**Znf260, Zinc finger protein 260, Mus musculus [Q62513]**

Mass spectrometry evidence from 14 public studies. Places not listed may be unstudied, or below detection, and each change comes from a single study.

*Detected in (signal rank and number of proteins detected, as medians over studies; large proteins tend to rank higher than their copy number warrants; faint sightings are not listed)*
* spinal cord stem cell cultures | no. 2900 of 7700 (1 study)
* NIH-3T3 cells | no. 3300 of 6800 (1 study)
* blood progenitor cells | no. 3700 of 8300 (1 study)
* glomerulus | no. 3700 of 6300 (1 study)
* IMG microglial cells | no. 4400 of 7300 (1 study)
* E0771 cells | no. 4100 of 6000 (1 study)
* anterior presomitic mesoderm | no. 5400 of 7800 (1 study)
* somites | no. 5500 of 7800 (1 study)
* brain | no. 6900 of 9900 (1 study)

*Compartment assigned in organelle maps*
* nucleus | liver

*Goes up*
* T-cadherin siRNA vs control siRNA [C2C12 mouse myotubes]: 3.9-fold (n=4)
* 6-AN/Cys@ZIF-8 (24 h) vs untreated [mouse Hepa1-6 hepatoma cells]: 2.3-fold (n=4)

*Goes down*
* anti-CD40 + IL-4 (40 h) vs naive [B cells purified from lymph nodes of adult C57BL/6 mice]: 4.7-fold (n=3)
* anti-IgM + anti-CD40 + IL-4 (40 h) vs naive [B cells purified from lymph nodes of adult C57BL/6 mice]: 11-fold (n=3)
* anti-IgM + IL-4 (40 h) vs naive [B cells purified from lymph nodes of adult C57BL/6 mice]: 20-fold (n=3)
* CD3/CD28 stimulation for 48 h vs not stimulated, Foxk1 knockout [CD8+ T cells from wild-type mice]: 4.4-fold (n=4)

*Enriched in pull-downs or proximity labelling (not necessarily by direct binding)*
* FUS pull-down vs control pull-down [affinity pull-downs from cultured mouse cells]: 2.9-fold (n=4)